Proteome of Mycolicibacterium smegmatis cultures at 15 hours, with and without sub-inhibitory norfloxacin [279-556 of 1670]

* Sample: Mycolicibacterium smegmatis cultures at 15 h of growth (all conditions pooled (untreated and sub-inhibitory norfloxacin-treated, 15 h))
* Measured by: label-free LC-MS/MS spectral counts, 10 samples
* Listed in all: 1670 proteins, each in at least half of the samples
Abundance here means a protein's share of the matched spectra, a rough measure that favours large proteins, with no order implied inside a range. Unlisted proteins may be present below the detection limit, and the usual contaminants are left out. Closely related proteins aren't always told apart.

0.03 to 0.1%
* 7-dimethyl-8-ribityllumazine
* add adenosine deaminase
* ahpD Alkyl hydroperoxide reductase AhpD
* alaS Alanine--tRNA ligase
* alc allantoicase
* argC N-acetyl-gamma-glutamyl-phosphate reductase
* argD Acetylornithine aminotransferase
* argF Ornithine carbamoyltransferase
* argH Argininosuccinate lyase
* argJ arginine biosynthesis bifunctional protein ArgJ
* argS Arginine--tRNA ligase
* aroA 3-phosphoshikimate 1-carboxyvinyltransferase
* aroC Chorismate synthase
* atpF ATP synthase subunit b
* bfrB Ferritin BfrB
* bphI-2 4-hydroxy-2-oxovalerate aldolase 2
* carB carbamoyl-phosphate synthase, large subunit
* carD RNA polymerase-binding transcription factor CarD
* cmk cytidylate kinase
* cysH Adenosine 5'-phosphosulfate reductase
* cysS Cysteine--tRNA ligase
* dapA dihydrodipicolinate synthase
* dapB 4-hydroxy-tetrahydrodipicolinate reductase
* derI2 D-erythrulose-4-phosphate isomerase 2
* dxr 1-deoxy-D-xylulose 5-phosphate reductoisomerase
* edd phosphogluconate dehydratase
* efp Elongation factor P
* ehuB ectoine/hydroxyectoine ABC transporter solute-binding protein
* esxA ESAT-6-like protein EsxA
* ffh signal recognition particle protein
* glgB 1,4-alpha-glucan branching enzyme GlgB
* glgE Alpha-1,4-glucan:maltose-1-phosphate maltosyltransferase
* glpK glycerol kinase
* gyrA DNA gyrase subunit A
* hemE Uroporphyrinogen decarboxylase
* hisD histidinol dehydrogenase
* hisG ATP phosphoribosyltransferase
* hisS histidyl-tRNA synthetase
* hup DNA-binding protein HupB
* ilvB acetolactate synthase, large subunit, biosynthetic type
* infC translation initiation factor IF-3
* katA catalase KatA
* leuB 3-isopropylmalate dehydrogenase
* leuD 3-isopropylmalate dehydratase, small subunit
* lexA LexA repressor
* ligA DNA ligase A
* lysA Diaminopimelate decarboxylase
* lysS lysyl-tRNA synthetase
* mabA 3-oxoacyl-[acyl-carrier-protein] reductase MabA
* mak Maltokinase
* manA mannose-6-phosphate isomerase, class I
* mazG Nucleoside triphosphate pyrophosphohydrolase
* metG methionyl-tRNA synthetase
* metXA Homoserine O-acetyltransferase
* mmpL3 Trehalose monomycolate exporter MmpL3
* mmsA methylmalonate-semialdehyde dehydrogenase
* mpa Proteasome-associated ATPase
* MSMEG_0002 6-phosphogluconate dehydrogenase, decarboxylating
* MSMEG_0067 CobQ/CobB/MinD/ParA nucleotide binding domain-containing protein
* MSMEG_0071 ESX-1 secretion-associated protein EspK
* MSMEG_0076 antigen MTB48
* MSMEG_0084 phosphocarrier protein hpr
* MSMEG_0102 putative acyl-CoA dehydrogenase
* MSMEG_0108 acyl-CoA dehydrogenase
* MSMEG_0127 Oxidoreductase, zinc-binding dehydrogenase family protein
* MSMEG_0131 AMP-binding enzyme, putative
* MSMEG_0158 formyl-coenzyme A transferase
* MSMEG_0212 Lyase
* MSMEG_0239 O-acetylhomoserine/O-acetylserine sulfhydrylase
* MSMEG_0317 conserved hypothetical protein
* MSMEG_0327 Aldehyde dehydrogenase
* MSMEG_0366 Uncharacterized protein
* MSMEG_0373 3-ketoacyl-CoA thiolase
* MSMEG_0386 NAD dependent epimerase/dehydratase family protein
* MSMEG_0401 putative non-ribosomal peptide synthase
* MSMEG_0445 amidohydrolase family protein
* MSMEG_0536 intracellular protease, PfpI family protein
* MSMEG_0559 conserved domain protein
* MSMEG_0645 putative beta-1,3-glucanase
* MSMEG_0692 Molecular chaperone
* MSMEG_0732 chaperone ClpB
* MSMEG_0754 DUF3151 domain-containing protein
* MSMEG_0768 Rhodanese domain-containing protein
* MSMEG_0828 immunogenic protein MPT63
* MSMEG_0859 transcriptional regulator, TetR family protein
* MSMEG_0877 dihydrodipicolinate synthase
* MSMEG_0899 prolyl oligopeptidase family protein
* MSMEG_0912 3-hydroxybutyryl-CoA dehydrogenase
* MSMEG_0940 Transmembrane protein
* MSMEG_1010 Transcriptional regulator, TetR family protein
* MSMEG_1039 Periplasmic binding protein
* MSMEG_1046 ABC-type molybdenum transport system, ATPase component
* MSMEG_1047 Nudix hydrolase
* MSMEG_1051 Immunogenic protein MPB64/MPT64
* MSMEG_1090 Amidase
* MSMEG_1165 Nucleotide-binding protein MSMEG_1165
* MSMEG_1265 Uncharacterized protein
* MSMEG_1285 tetratricopeptide repeat family protein
* MSMEG_1376 putative xylulose kinase
* MSMEG_1383 endonuclease IV
* MSMEG_1387 putative acyl-CoA dehydrogenase
* MSMEG_1482 Putative S-adenosyl-L-methionine-dependent methyltransferase MSMEG_1482/MSMEI_1446
* MSMEG_1517 spfh domain/band 7 family protein, putative
* MSMEG_1544 PduO protein
* MSMEG_1548 propanediol utilization: dehydratase, medium subunit
* MSMEG_1634 probable forkhead-associated protein
* MSMEG_1680 Fimbrial assembly protein FimA
* MSMEG_1681 endoribonuclease L-PSP superfamily protein
* MSMEG_1701 purine nucleotide phosphorylase
* MSMEG_1821 acyl-CoA dehydrogenase
* MSMEG_1947 Glutaredoxin domain-containing protein
* MSMEG_1957 Hydrolase
* MSMEG_1959 UPF0182 protein MSMEG_1959/MSMEI_1915
* MSMEG_2026 short chain dehydrogenase
* MSMEG_2027 Nitroreductase
* MSMEG_2079 alcohol dehydrogenase
* MSMEG_2080 putative acyl-CoA dehydrogenase
* MSMEG_2081 putative acyl-CoA dehydrogenase
* MSMEG_2408 Aldo-keto reductase MSMEG_2408/MSMEI_2347
* MSMEG_2410 putative serine-threonine protein kinase
* MSMEG_2415 hemerythrin HHE cation binding region
* MSMEG_2416 Cell division initiation protein
* MSMEG_2426 nitrogen regulatory protein P-II
* MSMEG_2511 siderophore utilization protein
* MSMEG_2669 Hydrolase
* MSMEG_2739 LGFP repeat protein
* MSMEG_2763 dUTPase
* MSMEG_2766 DUF3710 domain-containing protein
* MSMEG_2940 Probable transcriptional regulatory protein MSMEG_2940/MSMEI_2866
* MSMEG_2941 NAD dependent epimerase/dehydratase family protein
* MSMEG_3004 Deazaflavin-dependent nitroreductase family protein
* MSMEG_3044 dihydroorotase
* MSMEG_3059 Esterase
* MSMEG_3072 riboflavin biosynthesis protein ribAB
* MSMEG_3127 conserved protein, DUF59
* MSMEG_3147
* MSMEG_3246 response regulator
* MSMEG_3255 DoxX subfamily protein, putative
* MSMEG_3261 Thioesterase-like superfamily protein
* MSMEG_3280 polyamine-binding lipoprotein
* MSMEG_3594 anthranilate dioxygenase reductase
* MSMEG_3620 Luciferase-like domain-containing protein
* MSMEG_3636 ferric iron-binding periplasmic protein of ABC transporter
* MSMEG_3641 VWFA domain-containing protein
* MSMEG_3662 mannose-binding lectin
* MSMEG_3674 PASTA domain-containing protein
* MSMEG_3795 Recombinase RecA
* MSMEG_3881 proline dipeptidase
* MSMEG_4193 phosphoglycerate mutase family protein
* MSMEG_4254 AMP-binding enzyme
* MSMEG_4268 cytochrome c oxidase subunit 2
* MSMEG_4270 adenosine kinase
* MSMEG_4281 cytosol aminopeptidase
* MSMEG_4299 enoyl-CoA hydratase/isomerase
* MSMEG_4301 acyl-CoA synthase
* MSMEG_4321 DUF3052 domain-containing protein
* MSMEG_4337 beta-lactamase
* MSMEG_4463 CalR5 protein
* MSMEG_4476 Uncharacterized protein
* MSMEG_4527 ferredoxin sulfite reductase
* MSMEG_4553 GAF domain, putative
* MSMEG_4633 peptidase S9, prolyl oligopeptidase
* MSMEG_4646 pyruvate synthase
* MSMEG_4700 ABC-transporter protein, ATP binding component
* MSMEG_4753 thioredoxin-dependent peroxiredoxin
* MSMEG_4755 peptidase M20
* MSMEG_4906 ThiS family protein
* MSMEG_4915 alpha-glucan phosphorylase family protein
* MSMEG_4917 tetratricopeptide repeat domain protein
* MSMEG_4971 oxidoreductase
* MSMEG_4985 carbonic anhydrase
* MSMEG_5006 phosphohistidine phosphatase
* MSMEG_5022 flavin-containing monooxygenase FMO
* MSMEG_5070 Trypsin
* MSMEG_5073 Putative O-methyltransferase MSMEG_5073/MSMEI_4947
* MSMEG_5121 Aminotransferase
* MSMEG_5184 alpha-methylacyl-CoA racemase, putative
* MSMEG_5196 fasciclin domain protein
* MSMEG_5197 long-chain specific acyl-CoA dehydrogenase
* MSMEG_5198 carnitinyl-CoA dehydratase
* MSMEG_5211 aminotransferase class-III
* MSMEG_5225 Lipid droplet-associated protein
* MSMEG_5250 CalR9 protein
* MSMEG_5258 steroid delta-isomerase
* MSMEG_5265 putative cystathionine gamma-synthase
* MSMEG_5276 enoyl-CoA hydratase
* MSMEG_5342 DUF8129 domain-containing protein
* MSMEG_5343 PAS domain S-box/diguanylate cyclase (GGDEF) domain-containing protein
* MSMEG_5404 propionate--CoA ligase
* MSMEG_5431 ribosomal protein L25, Ctc-form
* MSMEG_5442 glutamate dehydrogenase
* MSMEG_5454 choloylglycine hydrolase, putative
* MSMEG_5479 type I antifreeze protein
* MSMEG_5486 peptidase S1 and S6, chymotrypsin/Hap
* MSMEG_5512 magnesium chelatase
* MSMEG_5725 PLP-dependent aminotransferases
* MSMEG_5732 monooxygenase
* MSMEG_5734 alpha-methylacyl-CoA racemase
* MSMEG_5773 fatty acid desaturase
* MSMEG_5792 Peroxynitrite isomerase 2
* MSMEG_5795 4-amino-4-deoxychorismate lyase
* MSMEG_5828 aspartyl aminopeptidase
* MSMEG_5830 29 kda antigen Cfp29
* MSMEG_5871 HIT family protein
* MSMEG_5940 2-keto-4-pentenoate hydratase
* MSMEG_6024 acetoacetyl-CoA synthase
* MSMEG_6086 antibiotic biosynthesis monooxygenase domain protein
* MSMEG_6127 anti-anti-sigma factor
* MSMEG_6189 transcriptional regulator, Crp/Fnr family protein
* MSMEG_6235 thiopurine S-methyltransferase (tpmt) superfamily protein
* MSMEG_6282 KanY protein
* MSMEG_6363 cysteine desulfurase family protein
* MSMEG_6410 Putative Rieske 2Fe-2S iron-sulfur protein MSMEG_6410/MSMEI_6242
* MSMEG_6412 Uncharacterized protein
* MSMEG_6425 rhodanese-like domain protein
* MSMEG_6520 orotate phosphoribosyltransferase
* MSMEG_6565 N-acetyltransferase domain-containing protein
* MSMEG_6579 Haemophore haem-binding domain-containing protein
* MSMEG_6636 [Mn] superoxide dismutase
* MSMEG_6740 1-aminocyclopropane-1-carboxylate deaminase
* MSMEG_6746 Oxidoreductase, aldo/keto reductase family protein
* MSMEG_6754 MaoC like domain protein
* MSMEG_6804 sugar ABC transporter substrate-binding protein
* MSMEG_6938 ParB-like partition proteins
* mspB/mspA/mspC/… Porin MspB
* msrB methionine-R-sulfoxide reductase
* nadA quinolinate synthetase complex, A subunit
* opcA OpcA protein
* pheS phenylalanyl-tRNA synthetase, alpha subunit
* pncB putative nicotinate phosphoribosyltransferase
* ppa inorganic pyrophosphatase
* prfA peptide chain release factor 1
* proA Gamma-glutamyl phosphate reductase
* proC pyrroline-5-carboxylate reductase
* pta phosphate acetyltransferase
* ptsI phosphoenolpyruvate-protein phosphotransferase
* pup Prokaryotic ubiquitin-like protein Pup
* purB adenylosuccinate lyase
* purD phosphoribosylamine--glycine ligase
* purL phosphoribosylformylglycinamidine synthase II
* purT phosphoribosylglycinamide formyltransferase 2
* rbpA RNA polymerase-binding protein RbpA
* recA Protein RecA
* rimP Ribosome maturation factor RimP
* rmlB dTDP-glucose 4,6-dehydratase
* rmlD dTDP-4-dehydrorhamnose reductase
* rne Ribonuclease E
* rnj Ribonuclease J
* rpe ribulose-phosphate 3-epimerase
* rplB Large ribosomal subunit protein uL2
* rplC Large ribosomal subunit protein uL3
* rplF Large ribosomal subunit protein uL6
* rplK Large ribosomal subunit protein uL11
* rplO ribosomal protein L15
* rplR ribosomal protein L18
* rplS Large ribosomal subunit protein bL19
* rplT Large ribosomal subunit protein bL20
* rplV Large ribosomal subunit protein uL22
* rplX Large ribosomal subunit protein uL24
* rpsB Small ribosomal subunit protein uS2
* rpsD Small ribosomal subunit protein uS4
* rpsG Small ribosomal subunit protein uS7
* rpsO Small ribosomal subunit protein uS15
* rpsQ Small ribosomal subunit protein uS17
* rraA Putative 4-hydroxy-4-methyl-2-oxoglutarate aldolase
* serA D-3-phosphoglycerate dehydrogenase
* serS Serine--tRNA ligase
* sodC copper/zinc superoxide dismutase
* sppA signal peptide peptidase SppA, 67K type
* sufB FeS assembly protein SufB
* sufC FeS assembly ATPase SufC
* sufD FeS assembly protein SufD
* thiC thiamine biosynthesis protein ThiC
* thiD phosphomethylpyrimidine kinase
* thiG Thiazole synthase
* thrS Threonine--tRNA ligase
* upp uracil phosphoribosyltransferase
* valS valyl-tRNA synthetase